Title: Aspartate aminotransferase (GOT1) in Equus caballus [P08906]

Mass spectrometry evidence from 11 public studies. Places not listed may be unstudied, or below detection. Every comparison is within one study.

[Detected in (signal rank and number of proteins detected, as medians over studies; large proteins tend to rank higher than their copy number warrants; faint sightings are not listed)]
* right ventricle	no. 29 of 4600 (1 study)
* right atrium	no. 32 of 3900 (2 studies, 23 to 41)
* left atrium	no. 33 of 3100 (3 studies, 14 to 40)
* left ventricle	no. 36 of 3600 (2 studies, 33 to 39)
* common digital extensor tendon	no. 130 of 3800 (1 study)
* superficial digital flexor tendon	no. 160 of 4600 (1 study)
* deep digital flexor tendon	no. 160 of 3900 (1 study)
* articular cartilage	no. 160 of 3000 (1 study)
* yolk sac fluid	no. 200 of 660 (1 study)
* seminal plasma	no. 300 of 550 (1 study)
* dental pulp	no. 450 of 880 (1 study)
* endometrium	no. 750 of 2000 (1 study)
* myofibroblasts	no. 1200 of 3200 (1 study)

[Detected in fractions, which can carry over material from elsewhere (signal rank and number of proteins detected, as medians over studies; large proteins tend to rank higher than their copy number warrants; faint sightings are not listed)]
* blood plasma, depleted of abundant proteins	no. 150 of 930 (1 study)